Title: E3 ubiquitin-protein ligase MGRN1 (Mgrn1) in Mus musculus

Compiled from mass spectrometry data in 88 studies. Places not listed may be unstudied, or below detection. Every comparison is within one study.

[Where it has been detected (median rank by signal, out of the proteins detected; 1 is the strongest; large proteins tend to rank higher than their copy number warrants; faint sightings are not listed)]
- oocytes: rank 2300 of 3700 (1 study)
- ML-1 cells: rank 3400 of 7000 (1 study)
- nucleus accumbens: rank 3000 of 5400 (1 study)
- primary neurons: rank 4100 of 9200 (1 study)
- lung adenocarcinoma cells: rank 3200 of 5500 (1 study)
- cortical neurons: rank 3400 of 6000 (3 studies, 3400 to 3800)
- cortex: rank 3600 of 6700 (1 study)
- podocytes: rank 3800 of 7400 (1 study)
- brain: rank 3700 of 6900 (15 studies, middle half 3400 to 4300)
- anterior presomitic mesoderm: rank 4000 of 7800 (1 study)
- somites: rank 4000 of 7800 (1 study)
- cortical neurons (Mus musculus with West Nile virus): rank 3100 of 4800 (1 study)
- posterior presomitic mesoderm: rank 4100 of 7800 (1 study)
- cerebral cortex: rank 3800 of 6600 (5 studies, 2900 to 4700)
- dentate gyrus: rank 3200 of 4700 (1 study)
- hippocampus: rank 3800 of 6500 (11 studies, middle half 3100 to 4300)
- hypothalamus: rank 3900 of 6700 (2 studies, 3600 to 4300)
- embryonic fibroblasts: rank 4000 of 6800 (8 studies, middle half 3700 to 4600)
- hippocampal neurons: rank 4200 of 7300 (2 studies, 4000 to 4500)
- IMG microglial cells: rank 4300 of 7300 (1 study)
- thalamus: rank 4800 of 8800 (1 study)
- retina: rank 4500 of 7300 (3 studies, 4000 to 4500)
- prefrontal cortex: rank 4100 of 6200 (3 studies, 3000 to 4300)
- fibroblasts: rank 4900 of 7900 (1 study)
- NSC-34 cells: rank 4400 of 6300 (1 study)
- spinal cord: rank 4600 of 6900 (1 study)
- kidney glomerulus: rank 5300 of 8800 (1 study)
- liver: rank 4900 of 7500 (4 studies, 1800 to 6700)
- striatum: rank 5200 of 8300 (2 studies, 4800 to 5700)
- pancreatic cancer cells: rank 4900 of 7100 (1 study)
- lung: rank 5400 of 7900 (3 studies, 2000 to 5400)
- hepatoma cells: rank 5700 of 8600 (1 study)
- glomeruli: rank 6100 of 9700 (1 study)
- kidney: rank 5800 of 8700 (2 studies, 4700 to 6900)

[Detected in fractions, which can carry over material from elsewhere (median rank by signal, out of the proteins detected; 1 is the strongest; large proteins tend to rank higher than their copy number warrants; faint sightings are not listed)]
- B16-F1R2 cells, extracellular vesicles: rank 170 of 1500 (1 study)
- B16-F1 cells, extracellular vesicles: rank 200 of 1500 (1 study)
- B16-F10 cells, extracellular vesicles: rank 330 of 1500 (1 study)
- dermal microvascular endothelial cells, extracellular vesicles: rank 700 of 3300 (1 study)
- cerebral cortex, synaptoneurosomes: rank 2400 of 8600 (1 study)

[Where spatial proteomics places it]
- plasma membrane: E14TG2a cells

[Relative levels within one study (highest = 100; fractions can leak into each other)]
- fractions of 4T1 cells: small extracellular vesicles 100, motile vesicles 95, 2800 g pellet 46, blebbisomes 44, down to large extracellular vesicles 36

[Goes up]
- B cells purified from lymph nodes of adult C57BL/6 mice | anti-CD40 (40 h) vs naive | 7.4× (n=3)
- B cells purified from lymph nodes of adult C57BL/6 mice | anti-CD40 + IL-4 (40 h) vs naive | 3.7× (n=3)
- B cells purified from lymph nodes of adult C57BL/6 mice | anti-IgM (40 h) vs naive | 4.6× (n=3)
- B cells purified from lymph nodes of adult C57BL/6 mice | anti-IgM + anti-CD40 (40 h) vs naive | 8.1× (n=3); this study has 2 more such comparisons
- mouse embryonic fibroblasts and early iPSC colonies during reprogramming with Yamanaka factors | CYLD-deficient vs wild-type, day 3 of reprogramming | 1.8× (n=3)
- left ventricular heart tissue of mice with cardiomyocyte-selective Rhot1/2 deletion or controls | cardiomyocyte Rhot1/2 knockout vs control, at 4 weeks of age | 1.3× (n=6)
- oocytes isolated from mouse ovaries | postnatal day 15 vs day 10 | 2.4× (n=6)

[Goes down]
- mouse embryonic fibroblasts and early iPSC colonies during reprogramming with Yamanaka factors | day 3 vs day 0 of reprogramming, wild-type | 3.3× (n=3)
- mouse embryonic fibroblasts and early iPSC colonies during reprogramming with Yamanaka factors | day 3 vs day 0 of reprogramming, CYLD-deficient | 2× (n=3)
- cultured primary mouse mast cells | IgE and IL-33 vs untreated | 2.7× (n=4)
- cultured primary mouse mast cells | IgE, IL-4 and IL-33 vs untreated | 1.8× (n=4)
- oocyte-like cells (mini-oocytes) induced in culture from mouse embryonic stem cells vs fully grown oocytes collected from ovaries of mice | 4F mini-oocytes (day 21) vs in vivo fully grown oocytes | 2.1× (n=3)
- oocyte-like cells (mini-oocytes) induced in culture from mouse embryonic stem cells vs fully grown oocytes collected from ovaries of mice | 8F mini-oocytes (day 21) vs in vivo fully grown oocytes | 2.1× (n=3)

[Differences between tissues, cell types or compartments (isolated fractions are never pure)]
- extracellular vesicles from mouse 4T1 breast cancer cells | MoVes vs large EVs | 2.3× higher (n=3)
- Mus musculus | brain capillary fraction vs whole brain lysate | 1.8× lower (n=4)

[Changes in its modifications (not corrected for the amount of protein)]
- S428 phosphorylation (Q9D074): mouse 3T3-L1 adipocytes differentiated in culture | dexamethasone vs untreated, both insulin-stimulated | 1.5× lower (n=4)
- S431 phosphorylation (Q9D074): mouse Ba/F3 pro-B cells expressing JAK2 | EPO vs untreated, wild-type JAK2 | quantified only in WT untreated (n=4)
- S431 phosphorylation (Q9D074): mouse Ba/F3 pro-B cells expressing JAK2 V617F | Ybx1 shRNA knockdown vs non-targeting shRNA | 1.6× higher (n=4)
- S437 phosphorylation (Q9D074): cultured hippocampal neurons from mouse embryos (DIV21) | high KCl (56 mM, 5 min) vs low KCl (5.6 mM, 5 min) | 1.4× higher (n=4)
- S449 and/or S452 phosphorylation (Q9D074): quiescent primary lung fibroblasts from mice, grown to confluence in culture | 32 °C vs 37 °C, both in 350 mOsm/l medium | 1.4× higher (n=2)
- S452 phosphorylation (Q9D074): brain (anterior left hemisphere) of mice | P301S (PS19) tauopathy model vs wild type | 1.6× lower (n=4)